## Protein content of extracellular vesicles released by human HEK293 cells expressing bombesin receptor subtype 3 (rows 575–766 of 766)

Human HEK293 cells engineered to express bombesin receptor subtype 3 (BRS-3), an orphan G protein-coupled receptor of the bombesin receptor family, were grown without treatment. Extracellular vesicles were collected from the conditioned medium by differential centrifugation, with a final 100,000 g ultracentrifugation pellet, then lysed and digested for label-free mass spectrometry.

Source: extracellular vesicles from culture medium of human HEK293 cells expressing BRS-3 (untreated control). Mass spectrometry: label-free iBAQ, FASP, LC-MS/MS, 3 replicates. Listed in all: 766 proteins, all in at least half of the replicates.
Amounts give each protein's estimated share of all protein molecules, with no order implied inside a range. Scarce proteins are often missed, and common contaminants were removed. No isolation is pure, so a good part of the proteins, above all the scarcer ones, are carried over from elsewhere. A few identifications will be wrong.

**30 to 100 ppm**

| gene name | accession | name | known location |
| --- | --- | --- | --- |
| ABCF1 | Q8NE71 | ATP-binding cassette sub-family F member 1 | cytoplasm and nucleus |
| ACTL6A | O96019 | Actin-like protein 6A | nucleus |
| ACTR2 | P61160 | Actin-related protein 2 | cytoplasm and cytoskeleton |
| ASS1 | P00966 | Argininosuccinate synthase | cytoplasm and cytosol |
| ATP5PB | P24539 | ATP synthase peripheral stalk subunit b, mitochondrial | mitochondrion |
| CAND1 | Q86VP6 | Cullin-associated NEDD8-dissociated protein 1 | cytoplasm and nucleus |
| CDKN2A | P42771 | Cyclin-dependent kinase inhibitor 2A | cytoplasm and nucleus |
| CKAP4 | Q07065 | Cytoskeleton-associated protein 4 | endoplasmic reticulum and cell membrane |
| COPS4 | Q9BT78 | COP9 signalosome complex subunit 4 | cytoplasm and nucleus |
| CSE1L | P55060 | Exportin-2 | cytoplasm and nucleus |
| CYFIP1/CYFIP2 | Q7L576 | Cytoplasmic FMR1-interacting protein 1 | cytoplasm and perinuclear region |
| DCTN1 | Q14203 | Dynactin subunit 1 | cytoplasm and cytoskeleton |
| DDX21 | Q9NR30 | Nucleolar RNA helicase 2 | nucleus and nucleolus |
| ELAC2 | Q9BQ52 | Zinc phosphodiesterase ELAC protein 2 | mitochondrion and nucleus |
| G3BP1 | Q13283 | Ras GTPase-activating protein-binding protein 1 | cytoplasm and cytosol |
| GSK3A/GSK3B | P49840 | Glycogen synthase kinase-3 alpha |  |
| HSPA13 | P48723 | Heat shock 70 kDa protein 13 | microsome and endoplasmic reticulum |
| HTRA1 | Q92743 | Serine protease HTRA1 | cell membrane and secreted |
| LARS1 | Q9P2J5 | Leucine--tRNA ligase, cytoplasmic | cytoplasm |
| LASP1 | Q14847 | LIM and SH3 domain protein 1 | cytoplasm and cell cortex |
| LMAN2 | Q12907 | Vesicular integral-membrane protein VIP36 | endoplasmic reticulum and Golgi |
| LMNA | P02545 | Prelamin-A/C | nucleus and nucleoplasm |
| LUC7L | Q9NQ29 | Putative RNA-binding protein Luc7-like 1 |  |
| MASP1 | P48740 | Mannan-binding lectin serine protease 1 | secreted |
| MRC2 | Q9UBG0 | C-type mannose receptor 2 | membrane |
| PAFAH1B1 | P43034 | Platelet-activating factor acetylhydrolase IB subunit beta | cytoplasm and cytoskeleton |
| PIP4K2A/PIP4K2B | P48426 | Phosphatidylinositol 5-phosphate 4-kinase type-2 alpha | cell membrane and nucleus |
| PLD3 | Q8IV08 | 5'-3' exonuclease PLD3 | endoplasmic reticulum and lysosome |
| PPM1G | O15355 | Protein phosphatase 1G | cytoplasm and membrane |
| PPP5C | P53041 | Serine/threonine-protein phosphatase 5 | nucleus and cytoplasm |
| PSMD13 | Q9UNM6 | 26S proteasome non-ATPase regulatory subunit 13 |  |
| PSMD8 | P48556 | 26S proteasome non-ATPase regulatory subunit 8 |  |
| PYGL | P06737 | Glycogen phosphorylase, liver form | cytoplasm and cytosol |
| RANGAP1 | P46060 | Ran GTPase-activating protein 1 | cytoplasm and nucleus |
| RNH1 | P13489 | Ribonuclease inhibitor | cytoplasm and nucleus |
| SLC7A1/SLC7A2 | P30825 | High affinity cationic amino acid transporter 1 | cell membrane |
| SNRNP200 | O75643 | U5 small nuclear ribonucleoprotein 200 kDa helicase | nucleus |
| STRAP | Q9Y3F4 | Serine-threonine kinase receptor-associated protein | cytoplasm and nucleus |
| STUB1 | Q9UNE7 | E3 ubiquitin-protein ligase CHIP | cytoplasm and nucleus |
| TMPO | P42167 | Lamina-associated polypeptide 2, isoforms beta/gamma | nucleus and cytoplasm |
| UQCRC2 | P22695 | Cytochrome b-c1 complex subunit 2, mitochondrial | mitochondrion |
| YARS1 | P54577 | Tyrosine--tRNA ligase, cytoplasmic | cytoplasm and nucleus |
| ZRANB2 | O95218 | Zinc finger Ran-binding domain-containing protein 2 | nucleus |

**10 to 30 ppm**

| symbol | protein id | description | known location |
| --- | --- | --- | --- |
| AARS1 | P49588 | Alanine--tRNA ligase, cytoplasmic | cytoplasm and nucleus |
| ACO1 | P21399 | Cytoplasmic aconitate hydratase | cytoplasm and cytosol |
| ACOT7 | O00154 | Cytosolic acyl coenzyme A thioester hydrolase | cytoplasm and cytosol |
| ADAM10 | O14672 | Disintegrin and metalloproteinase domain-containing protein 10 | cell membrane and Golgi |
| AKR7A2 | O43488 | Aflatoxin B1 aldehyde reductase member 2 | mitochondrion and Golgi |
| ALDH16A1 | Q8IZ83 | Aldehyde dehydrogenase family 16 member A1 |  |
| AP2B1 | P63010 | AP-2 complex subunit beta | cell membrane and membrane |
| AP2M1 | Q96CW1 | AP-2 complex subunit mu | cell membrane and membrane |
| AP3B1 | O00203 | AP-3 complex subunit beta-1 | cytoplasmic vesicle and clathrin-coated vesicle membrane |
| AP3D1 | O14617 | AP-3 complex subunit delta-1 | cytoplasm and Golgi |
| ATP2A2 | P16615 | Sarcoplasmic/endoplasmic reticulum calcium ATPase 2 | endoplasmic reticulum and sarcoplasmic reticulum membrane |
| ATP2B1 | P20020 | Plasma membrane calcium-transporting ATPase 1 | cell membrane and basolateral cell membrane |
| ATP6V1A | P38606 | V-type proton ATPase catalytic subunit A | cytoplasm and cytosol |
| B4GAT1 | O43505 | Beta-1,4-glucuronyltransferase 1 | Golgi |
| BCCIP | Q9P287 | BRCA2 and CDKN1A-interacting protein | nucleus and cytoplasm |
| BCLAF1 | Q9NYF8 | Bcl-2-associated transcription factor 1 | cytoplasm and nucleus |
| BLVRA | P53004 | Biliverdin reductase A | cytoplasm and cytosol |
| BRIX1 | Q8TDN6 | Ribosome biogenesis protein BRX1 homolog | nucleus and nucleolus |
| CLINT1 | Q14677 | Clathrin interactor 1 | cytoplasm and perinuclear region |
| CNTN1 | Q12860 | Contactin-1 | cell membrane |
| COL1A1 | P02452 | Collagen alpha-1(I) chain | secreted and extracellular space |
| COL1A2 | P08123 | Collagen alpha-2(I) chain | secreted and extracellular space |
| COPA | P53621 | Coatomer subunit alpha | cytoplasm and Golgi |
| COPB2 | P35606 | Coatomer subunit beta' | cytoplasm and cytosol |
| CSDE1 | O75534 | Cold shock domain-containing protein E1 | cytoplasm and stress granule |
| CSNK2A2 | P19784 | Casein kinase II subunit alpha' | nucleus and cytoplasm |
| CTSC | P53634 | Dipeptidyl peptidase 1 | lysosome |
| CTSD | P07339 | Cathepsin D | lysosome and melanosome |
| CUL4B/CUL4A | Q13620 | Cullin-4B | cytoplasm and nucleus |
| DDB1 | Q16531 | DNA damage-binding protein 1 | cytoplasm and nucleus |
| DDX1 | Q92499 | ATP-dependent RNA helicase DDX1 | nucleus and cytoplasm |
| DDX42 | Q86XP3 | ATP-dependent RNA helicase DDX42 | cytoplasm and nucleus |
| DKC1 | O60832 | H/ACA ribonucleoprotein complex subunit DKC1 | nucleus and nucleolus |
| DLD | P09622 | Dihydrolipoyl dehydrogenase, mitochondrial | mitochondrion and nucleus |
| DLST | P36957 | Dihydrolipoyllysine-residue succinyltransferase component of 2-oxoglutarate dehydrogenase complex, mitochondrial | mitochondrion and nucleus |
| DNAJA1 | P31689 | DnaJ homolog subfamily A member 1 | membrane and cytoplasm |
| DNM1L | O00429 | Dynamin-1-like protein | cytoplasm and cytosol |
| ECH1 | Q13011 | Delta(3,5)-Delta(2,4)-dienoyl-CoA isomerase, mitochondrial | mitochondrion and peroxisome |
| EMILIN2 | Q9BXX0 | EMILIN-2 | secreted and extracellular space |
| EPB41L3 | Q9Y2J2 | Band 4.1-like protein 3 | cytoplasm and cytoskeleton |
| ESD | P10768 | S-formylglutathione hydrolase | cytoplasm and cytoplasmic vesicle |
| EXT1 | Q16394 | Exostosin-1 | Golgi and endoplasmic reticulum |
| FH | P07954 | Fumarate hydratase, mitochondrial | mitochondrion and cytoplasm |
| FUBP1 | Q96AE4 | Far upstream element-binding protein 1 | nucleus |
| FXR2 | P51116 | RNA-binding protein FXR2 | cytoplasm and cytoplasmic ribonucleoprotein granule |
| G6PD | P11413 | Glucose-6-phosphate 1-dehydrogenase | cytoplasm and cytosol |
| GALNT2 | Q10471 | Polypeptide N-acetylgalactosaminyltransferase 2 | Golgi and secreted |
| GARS1 | P41250 | Glycine--tRNA ligase | cytoplasm and cell projection |
| GET3 | O43681 | ATPase GET3 | cytoplasm and endoplasmic reticulum |
| GLUD1/GLUD2 | P00367 | Glutamate dehydrogenase 1, mitochondrial | mitochondrion and endoplasmic reticulum |
| GNL1 | P36915 | Guanine nucleotide-binding protein-like 1 |  |
| GTF2I | P78347 | General transcription factor II-I | cytoplasm and nucleus |
| GTPBP1 | O00178 | GTP-binding protein 1 | cytoplasm |
| GTPBP4 | Q9BZE4 | GTP-binding protein 4 | nucleus and nucleolus |
| HAT1 | O14929 | Histone acetyltransferase type B catalytic subunit | nucleus and mitochondrion |
| HNRNPUL1 | Q9BUJ2 | Heterogeneous nuclear ribonucleoprotein U-like protein 1 | nucleus |
| HSD17B4 | P51659 | Peroxisomal multifunctional enzyme type 2 | peroxisome |
| HSPA4 | P34932 | Heat shock 70 kDa protein 4 | cytoplasm |
| IGF2BP3 | O00425 | Insulin-like growth factor 2 mRNA-binding protein 3 | nucleus and cytoplasm |
| IPO5 | O00410 | Importin-5 | cytoplasm and nucleus |
| IPO7 | O95373 | Importin-7 | cytoplasm and nucleus |
| IQGAP1 | P46940 | Ras GTPase-activating-like protein IQGAP1 | cell membrane and nucleus |
| IRS4 | O14654 | Insulin receptor substrate 4 | cell membrane |
| ITGA2 | P17301 | Integrin alpha-2 | membrane |
| ITGA5 | P08648 | Integrin alpha-5 | cell membrane and cell junction |
| JUP | P14923 | Junction plakoglobin | cell junction and adherens junction |
| KRT18 | P05783 | Keratin, type I cytoskeletal 18 | nucleus and cytoplasm |
| LAMA4 | Q16363 | Laminin subunit alpha-4 | secreted and extracellular space |
| LARP1 | Q6PKG0 | La-related protein 1 | cytoplasm and cytoplasmic granule |
| LCP1 | P13796 | Plastin-2 | cytoplasm and cytoskeleton |
| LMAN1 | P49257 | Protein ERGIC-53 | endoplasmic reticulum and Golgi |
| LRRC47 | Q8N1G4 | Leucine-rich repeat-containing protein 47 |  |
| MASP2 | O00187 | Mannan-binding lectin serine protease 2 | secreted |
| MCM2 | P49736 | DNA replication licensing factor MCM2 | nucleus and chromosome |
| MCM3 | P25205 | DNA replication licensing factor MCM3 | nucleus and chromosome |
| MCM7 | P33993 | DNA replication licensing factor MCM7 | nucleus and chromosome |
| MUC5B | Q9HC84 | Mucin-5B | secreted |
| MYBBP1A | Q9BQG0 | Myb-binding protein 1A | cytoplasm and nucleus |
| MYO1C | O00159 | Unconventional myosin-Ic | cytoplasm and nucleus |
| MYO1D | O94832 | Unconventional myosin-Id | cytoplasm and perikaryon |
| NARS1 | O43776 | Asparagine--tRNA ligase, cytoplasmic | cytoplasm |
| NDNF | Q8TB73 | Protein NDNF | secreted |
| NOP58 | Q9Y2X3 | Nucleolar protein 58 | nucleus and nucleolus |
| OLFML3 | Q9NRN5 | Olfactomedin-like protein 3 | secreted |
| PABPC4 | Q13310 | Polyadenylate-binding protein 4 | cytoplasm |
| PDIA4 | P13667 | Protein disulfide-isomerase A4 | endoplasmic reticulum and melanosome |
| PELP1 | Q8IZL8 | Proline-, glutamic acid- and leucine-rich protein 1 | nucleus and nucleolus |
| PES1 | O00541 | Pescadillo homolog | nucleus and nucleolus |
| PIGR | P01833 | Polymeric immunoglobulin receptor | cell membrane and secreted |
| PLAT | P00750 | Tissue-type plasminogen activator | secreted and extracellular space |
| PLS3 | P13797 | Plastin-3 | cytoplasm |
| PPP1CA | P62136 | Serine/threonine-protein phosphatase PP1-alpha catalytic subunit | cytoplasm and nucleus |
| PPP6C | O00743 | Serine/threonine-protein phosphatase 6 catalytic subunit | mitochondrion and cytoplasm |
| PRKAR1A | P10644 | cAMP-dependent protein kinase type I-alpha regulatory subunit | cell membrane |
| PRPF40A | O75400 | Pre-mRNA-processing factor 40 homolog A | nucleus |
| PXDN | Q92626 | Peroxidasin homolog | secreted and extracellular space |
| PYGB | P11216 | Glycogen phosphorylase, brain form |  |
| RBM25 | P49756 | RNA-binding protein 25 | nucleus and cytoplasm |
| SART3 | Q15020 | Spliceosome associated factor 3, U4/U6 recycling protein | nucleus and nucleoplasm |
| SDHA | P31040 | Succinate dehydrogenase [ubiquinone] flavoprotein subunit, mitochondrial | mitochondrion |
| SF3A1 | Q15459 | Splicing factor 3A subunit 1 | nucleus |
| SF3B2 | Q13435 | Splicing factor 3B subunit 2 | nucleus |
| SRPK1 | Q96SB4 | SRSF protein kinase 1 | cytoplasm and nucleus |
| SRRM1 | Q8IYB3 | Serine/arginine repetitive matrix protein 1 | nucleus |
| TARS1 | P26639 | Threonine--tRNA ligase 1, cytoplasmic | cytoplasm |
| TNC | P24821 | Tenascin | secreted and extracellular space |
| TPD52 | P55327 | Tumor protein D52 |  |
| TRAP1 | Q12931 | Heat shock protein 75 kDa, mitochondrial | mitochondrion |
| TSR1 | Q2NL82 | Pre-rRNA-processing protein TSR1 homolog | nucleus and nucleolus |
| TUFM | P49411 | Elongation factor Tu, mitochondrial | mitochondrion |
| UBA2 | Q9UBT2 | SUMO-activating enzyme subunit 2 | cytoplasm and nucleus |
| UBAP2L | Q14157 | Ubiquitin-associated protein 2-like | nucleus and chromosome |
| UGDH | O60701 | UDP-glucose 6-dehydrogenase |  |
| UPF1 | Q92900 | Regulator of nonsense transcripts 1 | cytoplasm and p-body |
| USP14 | P54578 | Ubiquitin carboxyl-terminal hydrolase 14 | cytoplasm and cell membrane |
| VARS1 | P26640 | Valine--tRNA ligase |  |
| XPO1 | O14980 | Exportin-1 | cytoplasm and nucleus |

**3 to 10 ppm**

| gene | accession | name | known location |
| --- | --- | --- | --- |
| ACTN1 | P12814 | Alpha-actinin-1 | cytoplasm and cytoskeleton |
| ADAR | P55265 | Double-stranded RNA-specific adenosine deaminase | cytoplasm and nucleus |
| ADH5 | P11766 | Alcohol dehydrogenase class-3 | cytoplasm |
| AP1G1 | O43747 | AP-1 complex subunit gamma-1 | Golgi and cytoplasmic vesicle |
| CD109 | Q6YHK3 | CD109 antigen | cell membrane |
| CSK/MATK | P41240 | Tyrosine-protein kinase CSK | cytoplasm and cell membrane |
| EXT2 | Q93063 | Exostosin-2 | Golgi and endoplasmic reticulum |
| FBN2 | P35556 | Fibrillin-2 | secreted and extracellular space |
| GCN1 | Q92616 | Stalled ribosome sensor GCN1 | cytoplasm |
| GDF15 | Q99988 | Growth/differentiation factor 15 | secreted |
| GEMIN4 | P57678 | Gem-associated protein 4 | cytoplasm and nucleus |
| HSPG2 | P98160 | Basement membrane-specific heparan sulfate proteoglycan core protein | secreted and extracellular space |
| KIF23 | Q02241 | Kinesin-like protein KIF23 | nucleus and cytoplasm |
| LMNB1 | P20700 | Lamin-B1 | nucleus |
| LRPPRC | P42704 | Leucine-rich PPR motif-containing protein, mitochondrial | mitochondrion and nucleus |
| LTA4H | P09960 | Leukotriene A-4 hydrolase | cytoplasm |
| MTA2 | O94776 | Metastasis-associated protein MTA2 | nucleus |
| NCAPG | Q9BPX3 | Condensin complex subunit 3 | nucleus and cytoplasm |
| SND1 | Q7KZF4 | Staphylococcal nuclease domain-containing protein 1 | cytoplasm and nucleus |
| SRP68 | Q9UHB9 | Signal recognition particle subunit SRP68 | cytoplasm and nucleus |
| TFRC | P02786 | Transferrin receptor protein 1 | cell membrane and melanosome |
| TG | P01266 | Thyroglobulin | secreted |
| USP5 | P45974 | Ubiquitin carboxyl-terminal hydrolase 5 | cytoplasm and stress granule |
| XPO5 | Q9HAV4 | Exportin-5 | nucleus and cytoplasm |

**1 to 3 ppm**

| symbol | accession | description | known location |
| --- | --- | --- | --- |
| CKAP5 | Q14008 | Cytoskeleton-associated protein 5 | cytoplasm and cytoskeleton |
| COL6A3 | P12111 | Collagen alpha-3(VI) chain | secreted and extracellular space |
| LAMA5 | O15230 | Laminin subunit alpha-5 | secreted and extracellular space |
| LAMB2 | P55268 | Laminin subunit beta-2 | secreted and extracellular space |
| UBR4 | Q5T4S7 | E3 ubiquitin-protein ligase UBR4 | cytoplasm and cytoskeleton |
| USP9X/USP9Y | Q93008 | Ubiquitin carboxyl-terminal hydrolase 9X | cytoplasm and cytosol |

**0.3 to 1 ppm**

| gene | protein id | description | known location |
| --- | --- | --- | --- |
| AHNAK | Q09666 | Neuroblast differentiation-associated protein AHNAK | nucleus |
| EPPK1/PLEC | P58107 | Epiplakin | cytoplasm and cytoskeleton |